Title: Elongation factor-like 1 (efl1) in Danio rerio

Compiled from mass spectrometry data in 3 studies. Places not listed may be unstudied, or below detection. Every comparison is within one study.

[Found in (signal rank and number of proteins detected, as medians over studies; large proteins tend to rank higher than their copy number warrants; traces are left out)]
  larval trunk	#3000 of 5700 (1 study)
  PAC2 cells	#3700 of 6400 (1 study)
  liver	#3500 of 5200 (1 study)